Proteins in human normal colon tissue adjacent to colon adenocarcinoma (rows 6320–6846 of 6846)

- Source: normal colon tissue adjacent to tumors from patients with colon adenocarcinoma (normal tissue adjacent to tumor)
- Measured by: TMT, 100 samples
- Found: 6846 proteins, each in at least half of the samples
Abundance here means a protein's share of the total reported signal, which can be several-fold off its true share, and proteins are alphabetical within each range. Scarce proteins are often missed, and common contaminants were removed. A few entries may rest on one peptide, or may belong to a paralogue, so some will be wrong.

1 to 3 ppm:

| symbol | description |
| --- | --- |
| ABHD17C | Alpha/beta hydrolase domain-containing protein 17C |
| ACP3 | Prostatic acid phosphatase |
| ACTN3 | Alpha-actinin-3 |
| ADAMTSL1 | ADAMTS-like protein 1 |
| ADARB2 | Double-stranded RNA-specific editase B2 |
| ADCK5 | Uncharacterized aarF domain-containing protein kinase 5 |
| ADH6 | Alcohol dehydrogenase 6 |
| ADIPOQ | Adiponectin |
| ALAS1 | 5-aminolevulinate synthase, non-specific, mitochondrial |
| ALG14 | UDP-N-acetylglucosamine transferase subunit ALG14 |
| ALKBH7 | Alpha-ketoglutarate-dependent dioxygenase alkB homolog 7, mitochondrial |
| AMDHD2 | N-acetylglucosamine-6-phosphate deacetylase |
| ANAPC16 | Anaphase-promoting complex subunit 16 |
| ANAPC2 | Anaphase-promoting complex subunit 2 |
| ANKRD27 | Ankyrin repeat domain-containing protein 27 |
| ANLN | Anillin |
| AP5B1 | AP-5 complex subunit beta-1 |
| AP5M1 | AP-5 complex subunit mu-1 |
| AP5S1 | AP-5 complex subunit sigma-1 |
| APOBEC3G | DNA dC->dU-editing enzyme APOBEC-3G |
| APTX | Aprataxin |
| ARAP3 | Arf-GAP with Rho-GAP domain, ANK repeat and PH domain-containing protein 3 |
| ARHGAP15 | Rho GTPase-activating protein 15 |
| ARHGAP21 | Rho GTPase-activating protein 21 |
| ARHGAP32 | Rho GTPase-activating protein 32 |
| ARL6 | ADP-ribosylation factor-like protein 6 |
| ARMCX2 | Armadillo repeat-containing X-linked protein 2 |
| ASB9 | Ankyrin repeat and SOCS box protein 9 |
| ATAD3B | ATPase family AAA domain-containing protein 3B |
| ATP13A3 | Polyamine-transporting ATPase 13A3 |
| ATP6V1G2 | V-type proton ATPase subunit G 2 |
| BACH1 | Transcription regulator protein BACH1 |
| BCAT1 | Branched-chain-amino-acid aminotransferase, cytosolic |
| BORCS5 | BLOC-1-related complex subunit 5 |
| BRD1 | Bromodomain-containing protein 1 |
| BRD9 | Bromodomain-containing protein 9 |
| C1orf122 | Uncharacterized protein C1orf122 |
| C2orf69 | Mitochondrial protein C2orf69 |
| C5orf22 | UPF0489 protein C5orf22 |
| C6orf89 | Bombesin receptor-activated protein C6orf89 |
| CA3 | Carbonic anhydrase 3 |
| CA9 | Carbonic anhydrase 9 |
| CACFD1 | Calcium channel flower homolog |
| CACTIN | Splicing factor Cactin |
| CALHM5 | Calcium homeostasis modulator protein 5 |
| CAND2 | Cullin-associated NEDD8-dissociated protein 2 |
| CAPN6 | Calpain-6 |
| CARNMT1 | Carnosine N-methyltransferase |
| CBLB | E3 ubiquitin-protein ligase CBL-B |
| CBLL1 | E3 ubiquitin-protein ligase Hakai |
| CCDC61 | Centrosomal protein CCDC61 |
| CCDC97 | Coiled-coil domain-containing protein 97 |
| CCN1 | CCN family member 1 |
| CCN5 | CCN family member 5 |
| CCNH | Cyclin-H |
| CCNY | Cyclin-Y |
| CD180 | CD180 antigen |
| CD300A | CMRF35-like molecule 8 |
| CD40 | Tumor necrosis factor receptor superfamily member 5 |
| CDC37L1 | Hsp90 co-chaperone Cdc37-like 1 |
| CDHR2 | Cadherin-related family member 2 |
| CEACAM6 | Cell adhesion molecule CEACAM6 |
| CELA2A | Chymotrypsin-like elastase family member 2A |
| CFI | Complement factor I |
| CHCHD1 | Small ribosomal subunit protein mS37 |
| CHPF2 | Chondroitin sulfate glucuronyltransferase |
| CHST5 | Carbohydrate sulfotransferase 5 |
| CHTF18 | Chromosome transmission fidelity protein 18 homolog |
| CLEC11A | C-type lectin domain family 11 member A |
| CLN5 | Bis(monoacylglycero)phosphate synthase CLN5 |
| CNTN1 | Contactin-1 |
| COPRS | Coordinator of PRMT5 and differentiation stimulator |
| COX11 | Cytochrome c oxidase assembly protein COX11, mitochondrial |
| COX7A1 | Cytochrome c oxidase subunit 7A1, mitochondrial |
| CPA6 | Carboxypeptidase A6 |
| CPXM2 | Inactive carboxypeptidase-like protein X2 |
| CR2 | Complement receptor type 2 |
| CRISP3 | Cysteine-rich secretory protein 3 |
| CRISPLD2 | Cysteine-rich secretory protein LCCL domain-containing 2 |
| CRTAC1 | Cartilage acidic protein 1 |
| CRTC2 | CREB-regulated transcription coactivator 2 |
| CSF1R | Macrophage colony-stimulating factor 1 receptor |
| CXXC1 | CXXC-type zinc finger protein 1 |
| CYB5R4 | Cytochrome b5 reductase 4 |
| CYTH1 | Cytohesin-1 |
| DAZAP2 | DAZ-associated protein 2 |
| DCAF11 | DDB1- and CUL4-associated factor 11 |
| DDX60L | Probable ATP-dependent RNA helicase DDX60-like |
| DEGS1 | Sphingolipid delta(4)-desaturase DES1 |
| DENND11 | DENN domain-containing protein 11 |
| DENND6A | Protein DENND6A |
| DIPK2A | Divergent protein kinase domain 2A |
| DNAJC15 | DnaJ homolog subfamily C member 15 |
| DNAJC16 | DnaJ homolog subfamily C member 16 |
| DPH1 | 2-(3-amino-3-carboxypropyl)histidine synthase subunit 1 |
| DUOX2 | Dual oxidase 2 |
| DUS1L | tRNA-dihydrouridine(16/17) synthase [NAD(P)(+)]-like |
| DUSP22 | Dual specificity protein phosphatase 22 |
| DVL2 | Segment polarity protein dishevelled homolog DVL-2 |
| DVL3 | Segment polarity protein dishevelled homolog DVL-3 |
| EBAG9 | Receptor-binding cancer antigen expressed on SiSo cells |
| EHBP1 | EH domain-binding protein 1 |
| EIF1AY | Eukaryotic translation initiation factor 1A, Y-chromosomal |
| EMID1 | EMI domain-containing protein 1 |
| ENSG00000211831 |  |
| ENTPD4 | Ectonucleoside triphosphate diphosphohydrolase 4 |
| F11 | Coagulation factor XI |
| F3 | Tissue factor |
| FAM135A | Protein FAM135A |
| FAM168A | Protein FAM168A |
| FAM241A | Uncharacterized protein FAM241A |
| FAM241B | Protein FAM241B |
| FAM32A | Protein FAM32A |
| FAM76B | Protein FAM76B |
| FANCI | Fanconi anemia group I protein |
| FBXO38 | F-box only protein 38 |
| FBXO4 | F-box only protein 4 |
| FBXW9 | F-box/WD repeat-containing protein 9 |
| FCF1 | rRNA-processing protein FCF1 homolog |
| FCGR2A | Low affinity immunoglobulin gamma Fc region receptor II-a |
| FCHSD2 | F-BAR and double SH3 domains protein 2 |
| FCN2 | Ficolin-2 |
| FHIP1B | FHF complex subunit HOOK-interacting protein 1B |
| FHIT | Bis(5'-adenosyl)-triphosphatase |
| FMNL3 | Formin-like protein 3 |
| FRK | Tyrosine-protein kinase FRK |
| FUNDC1 | FUN14 domain-containing protein 1 |
| G6PC3 | Glucose-6-phosphatase 3 |
| GBA2 | Non-lysosomal glucosylceramidase |
| GDF15 | Growth/differentiation factor 15 |
| GEMIN2 | Gem-associated protein 2 |
| GEMIN6 | Gem-associated protein 6 |
| GGCX | Vitamin K-dependent gamma-carboxylase |
| GGT6 | Glutathione hydrolase 6 |
| GNPTG | N-acetylglucosamine-1-phosphotransferase subunit gamma |
| GORAB | RAB6-interacting golgin |
| GP2 | Pancreatic secretory granule membrane major glycoprotein GP2 |
| GPAT4 | Glycerol-3-phosphate acyltransferase 4 |
| GPATCH1 | G patch domain-containing protein 1 |
| GPM6B | Neuronal membrane glycoprotein M6-b |
| GPS2 | G protein pathway suppressor 2 |
| GPT2 | Alanine aminotransferase 2 |
| GRTP1 | Growth hormone-regulated TBC protein 1 |
| GSTCD | Glutathione S-transferase C-terminal domain-containing protein |
| GXYLT1 | Glucoside xylosyltransferase 1 |
| HDAC7 | Histone deacetylase 7 |
| HEATR6 | HEAT repeat-containing protein 6 |
| HERC1 | Probable E3 ubiquitin-protein ligase HERC1 |
| HGD | Homogentisate 1,2-dioxygenase |
| HIRA | Protein HIRA |
| HLA-DMA | HLA class II histocompatibility antigen, DM alpha chain |
| HMCN1 | Hemicentin-1 |
| HUS1 | Checkpoint protein HUS1 |
| IDNK | Probable gluconokinase |
| IFIT2 | Interferon-induced protein with tetratricopeptide repeats 2 |
| IFNGR1 | Interferon gamma receptor 1 |
| IGF2BP3 | Insulin-like growth factor 2 mRNA-binding protein 3 |
| IGHV1-18 | Immunoglobulin heavy variable 1-18 |
| IGHV2-26 | Immunoglobulin heavy variable 2-26 |
| IGHV3-13 | Immunoglobulin heavy variable 3-13 |
| IGKV1D-13 | Immunoglobulin kappa variable 1D-13 |
| IGKV1D-8 | Immunoglobulin kappa variable 1D-8 |
| IGLV3-27 | Immunoglobulin lambda variable 3-27 |
| IGLV6-57 | Immunoglobulin lambda variable 6-57 |
| ITPRIP | Inositol 1,4,5-trisphosphate receptor-interacting protein |
| JMJD1C | Probable JmjC domain-containing histone demethylation protein 2C |
| KCTD5 | BTB/POZ domain-containing protein KCTD5 |
| KDELR1 | ER lumen protein-retaining receptor 1 |
| KDM5C | Lysine-specific demethylase 5C |
| KHDC4 | KH homology domain-containing protein 4 |
| KIFC1 | Kinesin-like protein KIFC1 |
| KIFC3 | Kinesin-like protein KIFC3 |
| KIN | DNA/RNA-binding protein KIN17 |
| KNTC1 | Kinetochore-associated protein 1 |
| L3MBTL3 | Lethal(3)malignant brain tumor-like protein 3 |
| LACC1 | Purine nucleoside phosphorylase LACC1 |
| LBH | Protein LBH |
| LDAF1 | Lipid droplet assembly factor 1 |
| LDB1 | LIM domain-binding protein 1 |
| LEFTY1 | Left-right determination factor 1 |
| LEPROT | Leptin receptor gene-related protein |
| LIG4 | DNA ligase 4 |
| LPIN2 | Phosphatidate phosphatase LPIN2 |
| LRMDA | Leucine-rich melanocyte differentiation-associated protein |
| LRRC14 | Leucine-rich repeat-containing protein 14 |
| LRRC15 | Leucine-rich repeat-containing protein 15 |
| LRRC25 | Leucine-rich repeat-containing protein 25 |
| LTBR | Tumor necrosis factor receptor superfamily member 3 |
| LZTR1 | Leucine-zipper-like transcriptional regulator 1 |
| MACROD2 | ADP-ribose glycohydrolase MACROD2 |
| MAEA | E3 ubiquitin-protein transferase MAEA |
| MAP3K4 | Mitogen-activated protein kinase kinase kinase 4 |
| MAP3K5 | Mitogen-activated protein kinase kinase kinase 5 |
| MAP4K1 | Mitogen-activated protein kinase kinase kinase kinase 1 |
| MAPKAP1 | Target of rapamycin complex 2 subunit MAPKAP1 |
| MB21D2 | Nucleotidyltransferase MB21D2 |
| MBLAC2 | Acyl-coenzyme A thioesterase MBLAC2 |
| MBOAT2 | Membrane-bound glycerophospholipid O-acyltransferase 2 |
| MED10 | Mediator of RNA polymerase II transcription subunit 10 |
| MED28 | Mediator of RNA polymerase II transcription subunit 28 |
| MED30 | Mediator of RNA polymerase II transcription subunit 30 |
| MEGF6 | Multiple epidermal growth factor-like domains protein 6 |
| MKRN1 | E3 ubiquitin-protein ligase makorin-1 |
| MLX | Max-like protein X |
| MMP19 | Matrix metalloproteinase-19 |
| MMP28 | Matrix metalloproteinase-28 |
| MMP3 | Stromelysin-1 |
| MNAT1 | CDK-activating kinase assembly factor MAT1 |
| MOGAT2 | 2-acylglycerol O-acyltransferase 2 |
| MRFAP1 | MORF4 family-associated protein 1 |
| MRGBP | MRG/MORF4L-binding protein |
| MT-ND3 | NADH-ubiquinone oxidoreductase chain 3 |
| MTERF3 | Transcription termination factor 3, mitochondrial |
| MTFMT | Methionyl-tRNA formyltransferase, mitochondrial |
| MTMR3 | Phosphatidylinositol-3,5-bisphosphate 3-phosphatase MTMR3 |
| MYL6B | Myosin light chain 6B |
| NAA40 | N-alpha-acetyltransferase 40 |
| NAALADL2 | Inactive N-acetylated-alpha-linked acidic dipeptidase-like protein 2 |
| NABP2 | SOSS complex subunit B1 |
| NAPB | Beta-soluble NSF attachment protein |
| NBR1 | Next to BRCA1 gene 1 protein |
| NCAPG2 | Condensin-2 complex subunit G2 |
| NCOA2 | Nuclear receptor coactivator 2 |
| NCOA7 | Nuclear receptor coactivator 7 |
| NDUFAF5 | Arginine-hydroxylase NDUFAF5, mitochondrial |
| NEK6 | Serine/threonine-protein kinase Nek6 |
| NHLRC3 | NHL repeat-containing protein 3 |
| NME6 | Nucleoside diphosphate kinase 6 |
| NOMO2 | BOS complex subunit NOMO2 |
| NOPCHAP1 | NOP protein chaperone 1 |
| NR2F6 | Nuclear receptor subfamily 2 group F member 6 |
| NRBP2 | Nuclear receptor-binding protein 2 |
| NSL1 | Kinetochore-associated protein NSL1 homolog |
| NSMCE2 | E3 SUMO-protein ligase NSE2 |
| NUDT8 | Mitochondrial coenzyme A diphosphatase NUDT8 |
| OGFOD3 | 2-oxoglutarate and iron-dependent oxygenase domain-containing protein 3 |
| OPHN1 | Oligophrenin-1 |
| PAIP2 | Polyadenylate-binding protein-interacting protein 2 |
| PAN2 | PAN2-PAN3 deadenylation complex catalytic subunit PAN2 |
| PANX1 | Pannexin-1 |
| PCYOX1L | Prenylcysteine oxidase 1-like |
| PDRG1 | p53 and DNA damage-regulated protein 1 |
| PDZK1IP1 | PDZK1-interacting protein 1 |
| PEAK1 | Inactive tyrosine-protein kinase PEAK1 |
| PEX6 | Peroxisomal ATPase PEX6 |
| PHAF1 | Phagosome assembly factor 1 |
| PHKG2 | Phosphorylase b kinase gamma catalytic chain, liver/testis isoform |
| PIK3AP1 | Phosphoinositide 3-kinase adapter protein 1 |
| PIK3C2B | Phosphatidylinositol 4-phosphate 3-kinase C2 domain-containing subunit beta |
| PINX1 | PIN2/TERF1-interacting telomerase inhibitor 1 |
| PIP5K1A | Phosphatidylinositol 4-phosphate 5-kinase type-1 alpha |
| PKLR | Pyruvate kinase PKLR |
| PLEKHO1 | Pleckstrin homology domain-containing family O member 1 |
| PLPP1 | Phospholipid phosphatase 1 |
| PLPP6 | Polyisoprenoid diphosphate/phosphate phosphohydrolase PLPP6 |
| POGLUT2 | Protein O-glucosyltransferase 2 |
| POLA1 | DNA polymerase alpha catalytic subunit |
| POLG | DNA polymerase subunit gamma-1 |
| POLG2 | DNA polymerase subunit gamma-2 |
| POM121C | Nuclear envelope pore membrane protein POM 121C |
| POMK | Protein O-mannose kinase |
| POP4 | Ribonuclease P protein subunit p29 |
| PPP4R3B | Serine/threonine-protein phosphatase 4 regulatory subunit 3B |
| PRAM1 | PML-RARA-regulated adapter molecule 1 |
| PRG4 | Proteoglycan 4 |
| PRKD1 | Serine/threonine-protein kinase D1 |
| PRKRIP1 | PRKR-interacting protein 1 |
| PSTPIP1 | Proline-serine-threonine phosphatase-interacting protein 1 |
| PTPN18 | Tyrosine-protein phosphatase non-receptor type 18 |
| PTPN7 | Tyrosine-protein phosphatase non-receptor type 7 |
| PXK | PX domain-containing protein kinase-like protein |
| PXMP2 | Peroxisomal membrane protein 2 |
| R3HCC1 | R3H and coiled-coil domain-containing protein 1 |
| RAD9A | Cell cycle checkpoint control protein RAD9A |
| RANBP10 | Ran-binding protein 10 |
| RANBP6 | Ran-binding protein 6 |
| RAP2C | Ras-related protein Rap-2c |
| RBL2 | Retinoblastoma-like protein 2 |
| RBMS2 | RNA-binding motif, single-stranded-interacting protein 2 |
| RBMX2 | RNA-binding motif protein, X-linked 2 |
| RELB | Transcription factor RelB |
| RHBDF2 | Inactive rhomboid protein 2 |
| RIN2 | Ras and Rab interactor 2 |
| RIN3 | Ras and Rab interactor 3 |
| RPAP1 | RNA polymerase II-associated protein 1 |
| RPUSD4 | Pseudouridylate synthase RPUSD4, mitochondrial |
| RSPRY1 | RING finger and SPRY domain-containing protein 1 |
| RSRC1 | Serine/Arginine-related protein 53 |
| SAA2 | Serum amyloid A-2 protein |
| SAMD4B | Protein Smaug homolog 2 |
| SCAI | Protein SCAI |
| SCD5 | Stearoyl-CoA desaturase 5 |
| SDHAF2 | Succinate dehydrogenase assembly factor 2, mitochondrial |
| SEMA4D | Semaphorin-4D |
| SEPTIN4 | Septin-4 |
| SETDB1 | Histone-lysine N-methyltransferase SETDB1 |
| SFXN5 | Sideroflexin-5 |
| SGK2 | Serine/threonine-protein kinase Sgk2 |
| SH2B1 | SH2B adapter protein 1 |
| SH3YL1 | SH3 domain-containing YSC84-like protein 1 |
| SHARPIN | Sharpin |
| SIGMAR1 | Sigma non-opioid intracellular receptor 1 |
| SIRPA | Tyrosine-protein phosphatase non-receptor type substrate 1 |
| SLC15A4 | Solute carrier family 15 member 4 |
| SLC35C1 | GDP-fucose transporter 1 |
| SLC38A1 | Sodium-coupled neutral amino acid symporter 1 |
| SLC39A5 | Zinc transporter ZIP5 |
| SLC40A1 | Ferroportin |
| SLX9 | Ribosome biogenesis protein SLX9 homolog |
| SMARCAD1 | SWI/SNF-related matrix-associated actin-dependent regulator of chromatin subfamily A containing DEAD/H box 1 |
| SMARCAL1 | SWI/SNF-related matrix-associated actin-dependent regulator of chromatin subfamily A-like protein 1 |
| SNIP1 | Smad nuclear-interacting protein 1 |
| SNTA1 | Alpha-1-syntrophin |
| SNX21 | Sorting nexin-21 |
| SRD5A3 | Polyprenal reductase |
| SS18 | Protein SSXT |
| SSBP4 | Single-stranded DNA-binding protein 4 |
| STARD13 | StAR-related lipid transfer protein 13 |
| STX11 | Syntaxin-11 |
| STX2 | Syntaxin-2 |
| SVEP1 | Sushi, von Willebrand factor type A, EGF and pentraxin domain-containing protein 1 |
| SYP | Synaptophysin |
| SYS1 | Protein SYS1 homolog |
| SYTL1 | Synaptotagmin-like protein 1 |
| TACC3 | Transforming acidic coiled-coil-containing protein 3 |
| TACSTD2 | Tumor-associated calcium signal transducer 2 |
| TAPT1 | Transmembrane anterior posterior transformation protein 1 homolog |
| TBPL1 | TATA box-binding protein-like 1 |
| TEFM | Transcription elongation factor, mitochondrial |
| TESC | Calcineurin B homologous protein 3 |
| TEX2 | Testis-expressed protein 2 |
| TFE3 | Transcription factor E3 |
| TGFB1 | Transforming growth factor beta-1 proprotein |
| THADA | tRNA (32-2'-O)-methyltransferase regulator THADA |
| THBD | Thrombomodulin |
| THTPA | Thiamine-triphosphatase |
| TLK2 | Serine/threonine-protein kinase tousled-like 2 |
| TLR2 | Toll-like receptor 2 |
| TMBIM1 | Protein lifeguard 3 |
| TMBIM6 | Bax inhibitor 1 |
| TMEM128 | Transmembrane protein 128 |
| TMEM147 | BOS complex subunit TMEM147 |
| TMEM168 | Transmembrane protein 168 |
| TMEM63B | Mechanosensitive cation channel TMEM63B |
| TMPRSS2 | Transmembrane protease serine 2 |
| TNIP1 | TNFAIP3-interacting protein 1 |
| TP53 | Cellular tumor antigen p53 |
| TP53BP2 | Apoptosis-stimulating of p53 protein 2 |
| TPBG | Trophoblast glycoprotein |
| TREX1 | Three-prime repair exonuclease 1 |
| TRIM15 | E3 ubiquitin-protein ligase TRIM15 |
| TSPYL5 | Testis-specific Y-encoded-like protein 5 |
| TTC17 | Tetratricopeptide repeat protein 17 |
| TTC5 | Tetratricopeptide repeat protein 5 |
| TTI1 | TELO2-interacting protein 1 homolog |
| TTPAL | Alpha-tocopherol transfer protein-like |
| TXNDC15 | Thioredoxin domain-containing protein 15 |
| TYK2 | Non-receptor tyrosine-protein kinase TYK2 |
| ULK3 | Serine/threonine-protein kinase ULK3 |
| UQCC6 | Ubiquinol-cytochrome c reductase complex assembly factor 6 |
| URGCP | Up-regulator of cell proliferation |
| USF2 | Upstream stimulatory factor 2 |
| VASN | Vasorin |
| VEZT | Vezatin |
| VGLL4 | Transcription cofactor vestigial-like protein 4 |
| VNN2 | Pantetheine hydrolase VNN2 |
| VPS33A | Vacuolar protein sorting-associated protein 33A |
| VRK3 | Serine/threonine-protein kinase VRK3 |
| WASHC2C | WASH complex subunit 2C |
| WBP4 | WW domain-binding protein 4 |
| WDHD1 | WD repeat and HMG-box DNA-binding protein 1 |
| WDR24 | GATOR2 complex protein WDR24 |
| WDR41 | WD repeat-containing protein 41 |
| WDR59 | GATOR2 complex protein WDR59 |
| WDR6 | tRNA (34-2'-O)-methyltransferase regulator WDR6 |
| WWC3 | Protein WWC3 |
| YBX2 | Y-box-binding protein 2 |
| YPEL5 | Protein yippee-like 5 |
| YRDC | Threonylcarbamoyl-AMP synthase |
| ZCCHC3 | Zinc finger CCHC domain-containing protein 3 |
| ZNF451 | E3 SUMO-protein ligase ZNF451 |
| ZNF800 | Zinc finger protein 800 |
| ZNHIT2 | Zinc finger HIT domain-containing protein 2 |

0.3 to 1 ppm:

| symbol | protein |
| --- | --- |
| AK6 | Adenylate kinase isoenzyme 6 |
| ALKBH4 | Alpha-ketoglutarate-dependent dioxygenase alkB homolog 4 |
| ANKIB1 | Ankyrin repeat and IBR domain-containing protein 1 |
| ATG9A | Autophagy-related protein 9A |
| BAG4 | BAG family molecular chaperone regulator 4 |
| BAIAP2L2 | BAR/IMD domain-containing adapter protein 2-like 2 |
| BLTP2 | Bridge-like lipid transfer protein family member 2 |
| BRPF1 | Peregrin |
| C6orf136 | Uncharacterized protein C6orf136 |
| CCNA2 | Cyclin-A2 |
| CCNYL1 | Cyclin-Y-like protein 1 |
| CCSER2 | Serine-rich coiled-coil domain-containing protein 2 |
| CD8A | T-cell surface glycoprotein CD8 alpha chain |
| CDC42BPG | Serine/threonine-protein kinase MRCK gamma |
| CEMIP | Cell migration-inducing and hyaluronan-binding protein |
| CEP43 | Centrosomal protein 43 |
| CFAP298 | Cilia- and flagella-associated protein 298 |
| CLASRP | CLK4-associating serine/arginine rich protein |
| CORO2B | Coronin-2B |
| CTDSP1 | Carboxy-terminal domain RNA polymerase II polypeptide A small phosphatase 1 |
| DAAM2 | Disheveled-associated activator of morphogenesis 2 |
| DGKQ | Diacylglycerol kinase theta |
| DSCC1 | Sister chromatid cohesion protein DCC1 |
| DYNC1I1 | Cytoplasmic dynein 1 intermediate chain 1 |
| EAPP | E2F-associated phosphoprotein |
| ECT2 | Protein ECT2 |
| EFHD1 | EF-hand domain-containing protein D1 |
| EMSY | BRCA2-interacting transcriptional repressor EMSY |
| ENO3 | Beta-enolase |
| ENSG00000137700 |  |
| FAM3A | Protein FAM3A |
| FGD2 | FYVE, RhoGEF and PH domain-containing protein 2 |
| FGD5 | FYVE, RhoGEF and PH domain-containing protein 5 |
| FITM2 | Acyl-coenzyme A diphosphatase FITM2 |
| GNAZ | Guanine nucleotide-binding protein G(z) subunit alpha |
| GTPBP2 | GTP-binding protein 2 |
| HACD4 | Very-long-chain (3R)-3-hydroxyacyl-CoA dehydratase 4 |
| HECA | Headcase protein homolog |
| HERPUD2 | Homocysteine-responsive endoplasmic reticulum-resident ubiquitin-like domain member 2 protein |
| HPS3 | BLOC-2 complex member HPS3 |
| IFT20 | Intraflagellar transport protein 20 homolog |
| IFT74 | Intraflagellar transport protein 74 homolog |
| INPP5B | Type II inositol 1,4,5-trisphosphate 5-phosphatase |
| KATNA1 | Katanin p60 ATPase-containing subunit A1 |
| KIAA0408 | Uncharacterized protein KIAA0408 |
| KIAA0513 | Uncharacterized protein KIAA0513 |
| KIDINS220 | Kinase D-interacting substrate of 220 kDa |
| KIF22 | Kinesin-like protein KIF22 |
| KNOP1 | Lysine-rich nucleolar protein 1 |
| LRIF1 | Ligand-dependent nuclear receptor-interacting factor 1 |
| LRRC8A | Volume-regulated anion channel subunit LRRC8A |
| LZTS2 | Leucine zipper putative tumor suppressor 2 |
| MCTP2 | Multiple C2 and transmembrane domain-containing protein 2 |
| MED11 | Mediator of RNA polymerase II transcription subunit 11 |
| MFSD5 | Molybdate-anion transporter |
| MLXIP | MLX-interacting protein |
| MMP7 | Matrilysin |
| MTMR11 | Myotubularin-related protein 11 |
| MYORG | Myogenesis-regulating glycosidase |
| NAPEPLD | N-acyl-phosphatidylethanolamine-hydrolyzing phospholipase D |
| NAV1 | Neuron navigator 1 |
| NINJ1 | Ninjurin-1 |
| NRBF2 | Nuclear receptor-binding factor 2 |
| NSMCE1 | Non-structural maintenance of chromosomes element 1 homolog |
| NUDT1 | Oxidized purine nucleoside triphosphate hydrolase |
| P3H4 | Endoplasmic reticulum protein SC65 |
| PAM | Peptidyl-glycine alpha-amidating monooxygenase |
| PAXIP1 | PAX-interacting protein 1 |
| PBX1 | Pre-B-cell leukemia transcription factor 1 |
| PDCD2L | Programmed cell death protein 2-like |
| PDK4 | [Pyruvate dehydrogenase (acetyl-transferring)] kinase isozyme 4, mitochondrial |
| PHC3 | Polyhomeotic-like protein 3 |
| PHLDA2 | Pleckstrin homology-like domain family A member 2 |
| PIGN | GPI ethanolamine phosphate transferase 1 |
| PLAU | Urokinase-type plasminogen activator |
| PLD2 | Phospholipase D2 |
| PLXNA2 | Plexin-A2 |
| PLXNC1 | Plexin-C1 |
| POLE | DNA polymerase epsilon catalytic subunit A |
| POLE4 | DNA polymerase epsilon subunit 4 |
| PPIP5K1 | Inositol hexakisphosphate and diphosphoinositol-pentakisphosphate kinase 1 |
| PRIM1 | DNA primase small subunit |
| PYGO2 | Pygopus homolog 2 |
| RAB19 | Ras-related protein Rab-19 |
| RAB30 | Ras-related protein Rab-30 |
| RAB3IP | Rab-3A-interacting protein |
| RGCC | Regulator of cell cycle RGCC |
| RILP | Rab-interacting lysosomal protein |
| RNF149 | E3 ubiquitin-protein ligase RNF149 |
| RNGTT | mRNA-capping enzyme |
| ROBO1 | Roundabout homolog 1 |
| SARDH | Sarcosine dehydrogenase, mitochondrial |
| SDHAF4 | Succinate dehydrogenase assembly factor 4, mitochondrial |
| SDR16C5 | Epidermal retinol dehydrogenase 2 |
| SELENON | Selenoprotein N |
| SGPP1 | Sphingosine-1-phosphate phosphatase 1 |
| SHROOM2 | Protein Shroom2 |
| SIDT2 | SID1 transmembrane family member 2 |
| SIK3 | Serine/threonine-protein kinase SIK3 |
| SIN3B | Paired amphipathic helix protein Sin3b |
| SLC1A1 | Excitatory amino acid transporter 3 |
| SLC20A2 | Sodium-dependent phosphate transporter 2 |
| SLC25A16 | Solute carrier family 25 member 16 |
| SLC25A35 | Solute carrier family 25 member 35 |
| SLC25A42 | Mitochondrial coenzyme A transporter SLC25A42 |
| SLC2A5 | Solute carrier family 2, facilitated glucose transporter member 5 |
| SLC43A3 | Equilibrative nucleobase transporter 1 |
| SMG5 | Nonsense-mediated mRNA decay factor SMG5 |
| SMPD2 | Sphingomyelin phosphodiesterase 2 |
| SNX14 | Sorting nexin-14 |
| SNX29 | Sorting nexin-29 |
| SPC25 | Kinetochore protein Spc25 |
| SPON2 | Spondin-2 |
| SPTY2D1 | Protein SPT2 homolog |
| SRF | Serum response factor |
| STIM2 | Stromal interaction molecule 2 |
| TBC1D10C | Carabin |
| TBC1D20 | TBC1 domain family member 20 |
| TBC1D7 | TBC1 domain family member 7 |
| TDP1 | Tyrosyl-DNA phosphodiesterase 1 |
| TLR3 | Toll-like receptor 3 |
| TMEM115 | Transmembrane protein 115 |
| TMEM126B | Complex I assembly factor TMEM126B, mitochondrial |
| TMEM176A | Transmembrane protein 176A |
| TMEM41A | Transmembrane protein 41A |
| TPCN1 | Two pore channel protein 1 |
| TRIT1 | tRNA dimethylallyltransferase |
| TTI2 | TELO2-interacting protein 2 |
| TUSC1 | Tumor suppressor candidate gene 1 protein |
| TUSC2 | Tumor suppressor candidate 2 |
| UBE2E2 | Ubiquitin-conjugating enzyme E2 E2 |
| UBN2 | Ubinuclein-2 |
| USP13 | Ubiquitin carboxyl-terminal hydrolase 13 |
| VPS54 | Vacuolar protein sorting-associated protein 54 |
| WFDC2 | WAP four-disulfide core domain protein 2 |
| ZBED1 | E3 SUMO-protein ligase ZBED1 |
| ZBTB8OS | Protein archease |
| ZFTRAF1 | Zinc finger TRAF-type-containing protein 1 |
| ZMIZ2 | Zinc finger MIZ domain-containing protein 2 |
| ZNF592 | Zinc finger protein 592 |
| ZYG11B | Protein zyg-11 homolog B |

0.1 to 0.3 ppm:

| symbol | protein |
| --- | --- |
| ACVRL1 | Activin receptor type-1-like |
| HAUS2 | HAUS augmin-like complex subunit 2 |
| MARVELD3 | MARVEL domain-containing protein 3 |